**TPP1 (Tripeptidyl aminopeptidase), Gallus gallus [A0A1D5P1E1]**

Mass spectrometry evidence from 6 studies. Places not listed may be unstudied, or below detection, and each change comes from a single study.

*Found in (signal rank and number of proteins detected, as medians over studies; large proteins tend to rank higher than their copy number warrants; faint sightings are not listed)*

  midbrain	no. 420 of 5800 (1 study)
  liver	no. 1200 of 5300 (1 study)
  brain	no. 2100 of 6300 (1 study)
  bursa of Fabricius (Gallus gallus with Reticuloendotheliosis virus)	no. 2200 of 5600 (1 study)
  chondrogenic micromass culture	no. 2400 of 5900 (1 study)

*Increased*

  chondrogenic micromass cultures from chicken embryonic limb bud chondroprogenitor cells | day 15 vs day 1 of chondrogenic culture | 8.8× (n=3)
  chondrogenic micromass cultures from chicken embryonic limb bud chondroprogenitor cells | day 6 vs day 1 of chondrogenic culture | 3.3× (n=3)

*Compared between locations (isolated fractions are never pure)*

  Gallus gallus embryo cells | migrasomes (collagen) vs cell body | 2.1× higher (n=3)
  Gallus gallus embryo cells | migrasomes (trypsin) vs cell body | 2.4× higher (n=2)